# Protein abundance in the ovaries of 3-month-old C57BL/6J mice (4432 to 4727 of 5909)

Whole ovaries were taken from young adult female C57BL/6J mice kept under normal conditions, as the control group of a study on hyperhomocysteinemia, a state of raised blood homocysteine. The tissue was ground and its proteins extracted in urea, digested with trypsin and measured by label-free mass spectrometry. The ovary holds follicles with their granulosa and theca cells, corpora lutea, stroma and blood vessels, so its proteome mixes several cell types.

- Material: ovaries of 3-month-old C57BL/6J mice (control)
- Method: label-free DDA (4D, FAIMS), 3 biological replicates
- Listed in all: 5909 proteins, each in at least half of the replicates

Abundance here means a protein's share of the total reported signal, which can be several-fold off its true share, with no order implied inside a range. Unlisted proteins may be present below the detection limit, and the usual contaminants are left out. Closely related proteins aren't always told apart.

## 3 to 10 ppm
Abcb10 (ATP-binding cassette sub-family B member 10, mitochondrial); Abhd3 (Phospholipase ABHD3); Aftph (Aftiphilin); Agtrap (Type-1 angiotensin II receptor-associated protein); Anapc7 (Anaphase-promoting complex subunit 7); Ank3 (Ankyrin-3); Aox3 (Aldehyde oxidase 3); Apod (Apolipoprotein D); Arhgap29 (Rho GTPase-activating protein 29); Arl2bp (ADP-ribosylation factor-like protein 2-binding protein); Armc6 (Armadillo repeat-containing protein 6); Atad2 (ATPase family AAA domain-containing protein 2); Atg12 (Ubiquitin-like protein ATG12); Atp6v0d2 (V-type proton ATPase subunit d 2); Atpaf2 (ATP synthase mitochondrial F1 complex assembly factor 2); Bdh1 (D-beta-hydroxybutyrate dehydrogenase, mitochondrial); Bicd1 (Protein bicaudal D homolog 1); Bloc1s4 (Biogenesis of lysosome-related organelles complex 1 subunit 4); Bltp3b (Bridge-like lipid transfer protein family member 3B); Brd7 (Bromodomain-containing protein 7); Brd8 (Bromodomain-containing protein 8); Brms1l (Breast cancer metastasis-suppressor 1-like protein).
C1qb (Complement C1q subcomponent subunit B); Cachd1 (VWFA and cache domain-containing protein 1); Camk2a (Calcium/calmodulin-dependent protein kinase type II subunit alpha); Camlg (Guided entry of tail-anchored proteins factor CAMLG); Cap2 (Adenylyl cyclase-associated protein 2); Cbl (E3 ubiquitin-protein ligase CBL); Cbll1 (E3 ubiquitin-protein ligase Hakai); Ccdc43 (Coiled-coil domain-containing protein 43); Cd180 (CD180 antigen); Cdc27 (Cell division cycle protein 27 homolog); Cdc42bpa (Serine/threonine-protein kinase MRCK alpha); Cdk5rap3 (CDK5 regulatory subunit-associated protein 3); Cdk8 (Cyclin-dependent kinase 8); Cers5 (Ceramide synthase 5); Cetn2 (Centrin-2); Cetn3 (Centrin-3); Chlsn (Cholesin); Chmp1b2 (Charged multivesicular body protein 1B2); Clptm1l (Lipid scramblase CLPTM1L); Cnot11 (CCR4-NOT transcription complex subunit 11); Commd6 (COMM domain-containing protein 6); Cops7b (COP9 signalosome complex subunit 7b).
Copz2 (Coatomer subunit zeta-2); Coq7 (NADPH-dependent 3-demethoxyubiquinone 3-hydroxylase, mitochondrial); Cpsf4 (Cleavage and polyadenylation specificity factor subunit 4); Crabp2 (Cellular retinoic acid-binding protein 2); Ctnna3 (Catenin alpha-3); Cwc27 (Spliceosome-associated protein CWC27 homolog); Dapk3 (Death-associated protein kinase 3); Dcp1a (mRNA-decapping enzyme 1A); Dcun1d5 (DCN1-like protein 5); Ddhd2 (Triacylglycerol hydrolase DDHD2); Decr2 (Peroxisomal 2,4-dienoyl-CoA reductase [(3E)-enoyl-CoA-producing]); Dip2a (Disco-interacting protein 2 homolog A); Dipk2a (Divergent protein kinase domain 2A); Dnase2 (Deoxyribonuclease-2-alpha); Dpf3 (Zinc finger protein DPF3); Dync2h1 (Cytoplasmic dynein 2 heavy chain 1); Dynlt1 (Dynein light chain Tctex-type 1); E2f4 (Transcription factor E2F4); Edc3 (Enhancer of mRNA-decapping protein 3); Eed (Polycomb protein EED); Eif4enif1 (Eukaryotic translation initiation factor 4E transporter); Eln (Elastin).
Enpp5 (Ectonucleotide pyrophosphatase/phosphodiesterase family member 5); Epn2 (Epsin-2); Ercc4 (DNA repair endonuclease XPF); Evi5 (Ecotropic viral integration site 5 protein); Exog (Nuclease EXOG, mitochondrial); Exosc1 (Exosome complex component CSL4); Exosc9 (Exosome complex component RRP45); Extl2 (Exostosin-like 2); Fadd (FAS-associated death domain protein); Fam210b (Protein FAM210B, mitochondrial); Fam76b (Protein FAM76B); Fars2 (Phenylalanine--tRNA ligase, mitochondrial); Fblim1 (Filamin-binding LIM protein 1); Fibp (Acidic fibroblast growth factor intracellular-binding protein); Flad1 (FAD synthase); Frmd5 (FERM domain-containing protein 5); Gadd45gip1 (Large ribosomal subunit protein mL64); Galt (Galactose-1-phosphate uridylyltransferase); Gcat (2-amino-3-ketobutyrate coenzyme A ligase, mitochondrial); Gch1 (GTP cyclohydrolase 1); Gga2 (ADP-ribosylation factor-binding protein GGA2); Ggcx (Vitamin K-dependent gamma-carboxylase).
Gk (Glycerol kinase); Glmn (Glomulin); Glrx2 (Glutaredoxin-2, mitochondrial); Gmeb2 (Glucocorticoid modulatory element-binding protein 2); Gosr2 (Golgi SNAP receptor complex member 2); Gpatch8 (G patch domain-containing protein 8); Gprasp1 (G-protein coupled receptor-associated sorting protein 1); Hells (Lymphocyte-specific helicase); Hemk2 (Methyltransferase HEMK2); Hkdc1 (Hexokinase HKDC1); Hmg20a (High mobility group protein 20A); Hpgds (Hematopoietic prostaglandin D synthase); Hypk (Huntingtin-interacting protein K); Idua (Alpha-L-iduronidase); Ift140 (Intraflagellar transport protein 140 homolog); Ift81 (Intraflagellar transport protein 81 homolog); Iglc2 (Ig lambda-2 chain C region); Igsf3 (Immunoglobulin superfamily member 3); Il16 (Pro-interleukin-16); Ing5 (Inhibitor of growth protein 5); Inpp5d (Phosphatidylinositol 3,4,5-trisphosphate 5-phosphatase 1); Irgq (Immunity-related GTPase family Q protein).
Itpr3 (Inositol 1,4,5-trisphosphate-gated calcium channel ITPR3); Iws1 (Protein IWS1 homolog); Jmjd6 (Bifunctional arginine demethylase and lysyl-hydroxylase JMJD6); Kdm2a (Lysine-specific demethylase 2A); Kdsr (3-ketodihydrosphingosine reductase); Keap1 (Kelch-like ECH-associated protein 1); Kif3a (Kinesin-like protein KIF3A); Kpna2 (Importin subunit alpha-1); Lias (Lipoyl synthase, mitochondrial); Lims2 (LIM and senescent cell antigen-like-containing domain protein 2); Lrch1 (Leucine-rich repeat and calponin homology domain-containing protein 1); Lrrc8a (Volume-regulated anion channel subunit LRRC8A); Lrrc8c (Volume-regulated anion channel subunit LRRC8C); Lsm1 (U6 snRNA-associated Sm-like protein LSm1); Lyz2 (Lysozyme C-2); Maea (E3 ubiquitin-protein transferase MAEA); Mak16 (Protein MAK16 homolog); Mark1 (Serine/threonine-protein kinase MARK1); Masp2 (Mannan-binding lectin serine protease 2); Med1 (Mediator of RNA polymerase II transcription subunit 1); Med16 (Mediator of RNA polymerase II transcription subunit 16); Med4 (Mediator of RNA polymerase II transcription subunit 4).
Meis1 (Homeobox protein Meis1); Mff (Mitochondrial fission factor); Mical3 ([F-actin]-monooxygenase MICAL3); Mios (GATOR2 complex protein MIOS); Mkln1 (Muskelin); Mme (Neprilysin); Mmp14 (Matrix metalloproteinase-14); Mrpl1 (Large ribosomal subunit protein uL1m); Mrpl10 (Large ribosomal subunit protein uL10m); Mrpl38 (Large ribosomal subunit protein mL38); Mrpl4 (Large ribosomal subunit protein uL4m); Mrpl49 (Large ribosomal subunit protein mL49); Mrpl53 (Large ribosomal subunit protein mL53); Mta3 (Metastasis-associated protein MTA3); Mxra8 (Matrix remodeling-associated protein 8); Myo9b (Unconventional myosin-IXb); Naa30 (N-alpha-acetyltransferase 30); Ncf2 (Neutrophil cytosol factor 2); Ndufaf4 (NADH dehydrogenase [ubiquinone] 1 alpha subcomplex assembly factor 4); Nfyc (Nuclear transcription factor Y subunit gamma); Nhlrc3 (NHL repeat-containing protein 3); Nkiras2 (NF-kappa-B inhibitor-interacting Ras-like protein 2).
Nras (GTPase NRas); Nrn1 (Neuritin); Ntan1 (Protein N-terminal asparagine amidohydrolase); Olfml3 (Olfactomedin-like protein 3); Osbpl1a (Oxysterol-binding protein-related protein 1); Osbpl3 (Oxysterol-binding protein-related protein 3); Ovca2 (Esterase OVCA2); P01636 (Ig kappa chain V-V region MOPC 149); P10404 (MLV-related proviral Env polyprotein); P2rx7 (P2X purinoceptor 7); P3h3 (Prolyl 3-hydroxylase 3); P3h4 (Endoplasmic reticulum protein SC65); Pak3 (Serine/threonine-protein kinase PAK 3); Pclo (Protein piccolo); Pde6d (Retinal rod rhodopsin-sensitive cGMP 3',5'-cyclic phosphodiesterase subunit delta); Pex10 (Peroxisome biogenesis factor 10); Pex3 (Peroxisomal biogenesis factor 3); Pglyrp2 (N-acetylmuramoyl-L-alanine amidase); Phc2 (Polyhomeotic-like protein 2); Phf14 (PHD finger protein 14); Phykpl (5-phosphohydroxy-L-lysine phospho-lyase); Pik3c2a (Phosphatidylinositol 4-phosphate 3-kinase C2 domain-containing subunit alpha).
Pik3ca (Phosphatidylinositol 4,5-bisphosphate 3-kinase catalytic subunit alpha isoform); Pip4p1 (Type 1 phosphatidylinositol 4,5-bisphosphate 4-phosphatase); Pitpnm2 (Membrane-associated phosphatidylinositol transfer protein 2); Plvap (Plasmalemma vesicle-associated protein); Pnpla6 (Patatin-like phospholipase domain-containing protein 6); Podxl (Podocalyxin); Polr2i (DNA-directed RNA polymerase II subunit RPB9); Polr2l (DNA-directed RNA polymerases I, II, and III subunit RPABC5); Pphln1 (Periphilin-1); Ppil4 (Peptidyl-prolyl cis-trans isomerase-like 4); Ppip5k2 (Inositol hexakisphosphate and diphosphoinositol-pentakisphosphate kinase 2); Ppp1r14b (Protein phosphatase 1 regulatory subunit 14B); Prim2 (DNA primase large subunit); Prnp (Major prion protein); Proc (Vitamin K-dependent protein C); Prodh (Proline dehydrogenase 1, mitochondrial); Prss35 (Inactive serine protease 35); Ptpmt1 (Phosphatidylglycerophosphatase and protein-tyrosine phosphatase 1); Q922M7 (Ashwin); Q9CYI0 (Protein Njmu-R1); Rab3a (Ras-related protein Rab-3A); Rabggtb (Geranylgeranyl transferase type-2 subunit beta).
Ranbp9 (Ran-binding protein 9); Rasa3 (Ras GTPase-activating protein 3); Rassf2 (Ras association domain-containing protein 2); Rcbtb2 (RCC1 and BTB domain-containing protein 2); Rchy1 (RING finger and CHY zinc finger domain-containing protein 1); Reps1 (RalBP1-associated Eps domain-containing protein 1); Retreg3 (Reticulophagy regulator 3); Rit1 (GTP-binding protein Rit1); Rnaseh2b (Ribonuclease H2 subunit B); Rnaseh2c (Ribonuclease H2 subunit C); Rnf114 (E3 ubiquitin-protein ligase RNF114); Rnf126 (E3 ubiquitin-protein ligase RNF126); Rpp40 (Ribonuclease P protein subunit p40); Rprd1a (Regulation of nuclear pre-mRNA domain-containing protein 1A); Rps6ka4 (Ribosomal protein S6 kinase alpha-4); Rrp15 (RRP15-like protein); Rwdd4 (RWD domain-containing protein 4); Rxrb (Retinoic acid receptor RXR-beta); S100a16 (Protein S100-A16); Sap130 (Histone deacetylase complex subunit SAP130); Sap30bp (SAP30-binding protein); Scai (Protein SCAI).
Scfd2 (Sec1 family domain-containing protein 2); Sco1 (Protein SCO1 homolog, mitochondrial); Sgcd (Delta-sarcoglycan); Sgce (Epsilon-sarcoglycan); Sh3bgrl2 (SH3 domain-binding glutamic acid-rich-like protein 2); Sin3b (Paired amphipathic helix protein Sin3b); Slc12a6 (Solute carrier family 12 member 6); Slc23a2 (Solute carrier family 23 member 2); Slc25a15 (Mitochondrial ornithine transporter 1); Slc25a17 (Peroxisomal membrane protein PMP34); Slc25a18 (Mitochondrial glutamate carrier 2); Slc25a46 (Mitochondrial outer membrane protein SLC25A46); Slc30a7 (Zinc transporter 7); Slc31a1 (High affinity copper uptake protein 1); Slc37a2 (Glucose-6-phosphate exchanger SLC37A2); Smarcd3 (SWI/SNF-related matrix-associated actin-dependent regulator of chromatin subfamily D member 3); Snap47 (Synaptosomal-associated protein 47); Snx33 (Sorting nexin-33); Sort1 (Sortilin); Spata18 (Mitochondria-eating protein); Sphk1 (Sphingosine kinase 1); Spns1 (Protein spinster homolog 1).
Stard10 (START domain-containing protein 10); Stard3nl (STARD3 N-terminal-like protein); Stx17 (Syntaxin-17); Sulf2 (Extracellular sulfatase Sulf-2); Syf2 (Pre-mRNA-splicing factor SYF2); Tab1 (TGF-beta-activated kinase 1 and MAP3K7-binding protein 1); Tamm41 (Phosphatidate cytidylyltransferase, mitochondrial); Tbc1d1 (TBC1 domain family member 1); Tcf20 (Transcription factor 20); Tex30 (Testis-expressed protein 30); Tgtp2 (T-cell-specific guanine nucleotide triphosphate-binding protein 2); Tlk2 (Serine/threonine-protein kinase tousled-like 2); Tmem165 (Putative divalent cation/proton antiporter TMEM165); Tmem19 (Transmembrane protein 19); Tmem209 (Transmembrane protein 209); Tmem230 (Transmembrane protein 230); Tmem65 (Transmembrane protein 65); Tom1l1 (TOM1-like protein 1); Tox4 (TOX high mobility group box family member 4); Tpbg (Trophoblast glycoprotein); Tradd (Tumor necrosis factor receptor type 1-associated DEATH domain protein); Trmt10c (tRNA methyltransferase 10 homolog C).
Tsen34 (tRNA-splicing endonuclease subunit Sen34); Tspan15 (Tetraspanin-15); Tspan31 (Tetraspanin-31); Ttc4 (Tetratricopeptide repeat protein 4); Txndc15 (Thioredoxin domain-containing protein 15); Uap1 (UDP-N-acetylhexosamine pyrophosphorylase); Uba5 (Ubiquitin-like modifier-activating enzyme 5); Ubap2 (Ubiquitin-associated protein 2); Ube2b (Ubiquitin-conjugating enzyme E2 B); Ube2d2 (Ubiquitin-conjugating enzyme E2 D2); Ube2j1 (Ubiquitin-conjugating enzyme E2 J1); Ubl7 (Ubiquitin-like protein 7); Uqcc2 (Ubiquinol-cytochrome c reductase complex assembly factor 2); Uqcc5 (Ubiquinol-cytochrome c reductase complex assembly factor 5); Urah (5-hydroxyisourate hydrolase); Urm1 (Ubiquitin-related modifier 1); Use1 (Vesicle transport protein USE1); Utp18 (U3 small nucleolar RNA-associated protein 18 homolog); Vmac (Vimentin-type intermediate filament-associated coiled-coil protein); Vps26c (Vacuolar protein sorting-associated protein 26C); Vps72 (Vacuolar protein sorting-associated protein 72 homolog); Wbp4 (WW domain-binding protein 4).
Wdr13 (WD repeat-containing protein 13); Wdr45 (WD repeat domain phosphoinositide-interacting protein 4); Wdr75 (WD repeat-containing protein 75); Xxylt1 (Xyloside xylosyltransferase 1); Ybx2 (Y-box-binding protein 2); Ybx3 (Y-box-binding protein 3); Zbtb7a (Zinc finger and BTB domain-containing protein 7A); Zdhhc5 (Palmitoyltransferase ZDHHC5); Zmynd11 (Zinc finger MYND domain-containing protein 11); Znf598 (E3 ubiquitin-protein ligase ZNF598).